DDB1, DNA damage-binding protein 1, Sus scrofa

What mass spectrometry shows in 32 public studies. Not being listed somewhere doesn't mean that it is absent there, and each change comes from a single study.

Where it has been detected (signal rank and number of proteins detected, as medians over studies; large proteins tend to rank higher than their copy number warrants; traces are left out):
• fermented sausage (Sus scrofa with Lactococcus lactis): no. 55 of 1900 (1 study)
• pituitary gland: no. 360 of 6400 (1 study)
• anterior pituitary cells: no. 410 of 6400 (1 study)
• peripheral blood mononuclear cells: no. 350 of 2800 (1 study)
• oocytes: no. 290 of 1700 (1 study)
• airway leukocytes: no. 410 of 2400 (1 study)
• pancreatic ductal organoids: no. 770 of 8300 (1 study)
• kidney: no. 520 of 3300 (1 study)
• longissimus dorsi muscle: no. 660 of 5100 (1 study)
• caudate nucleus: no. 660 of 5100 (1 study)
• IPEC-J2 cells: no. 430 of 2000 (1 study)
• endometrium: no. 700 of 5100 (1 study)
• left atrium: no. 730 of 5200 (1 study)
• cerebral cortex: no. 750 of 4600 (1 study)
• lung upper lobe: no. 620 of 2900 (1 study)
• right atrium: no. 830 of 5200 (1 study)
• lung lower lobe: no. 670 of 3200 (1 study)
• right ventricle: no. 860 of 5000 (1 study)
• IPEC-J2 cells (Sus scrofa with Salmonella enterica): no. 570 of 2100 (1 study)
• lung: no. 820 of 4200 (2 studies, 390 to 1300)
• left ventricle: no. 910 of 5000 (1 study)
• granulosa cells: no. 830 of 3700 (2 studies, 440 to 1200)
• artery: no. 630 of 2100 (1 study)
• skeletal muscle: no. 790 of 3000 (1 study)
• liver: no. 890 of 3700 (2 studies, 800 to 980)
• pancreas: no. 1300 of 6500 (2 studies, 1200 to 1300)
• lung: no. 1200 of 4600 (1 study)
• heart left ventricle: no. 1000 of 2400 (2 studies, 870 to 1200)
• jejunum (Sus scrofa domesticus with Porcine epidemic diarrhea virus): no. 760 of 1300 (1 study)
• heart: no. 830 of 1400 (1 study)
• jejunum: no. 820 of 1300 (1 study)
• cecum: no. 1400 of 3500 (1 study)
• jejunum: no. 1400 of 3500 (1 study)
• small intestine submucosa: no. 860 of 1300 (1 study)
• heart: no. 1200 of 2400 (1 study)
• duodenum: no. 1500 of 3500 (1 study)
• stomach pylorus: no. 1500 of 3000 (1 study)
• distal colon: no. 1500 of 3200 (1 study)
• breast: no. 1300 of 2200 (1 study)
• stomach fundus: no. 1700 of 2400 (1 study)
• proximal colon: no. 2100 of 3500 (1 study)

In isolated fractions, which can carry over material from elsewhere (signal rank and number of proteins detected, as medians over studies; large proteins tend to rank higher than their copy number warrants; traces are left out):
• liver, cytosol: no. 350 of 1300 (1 study)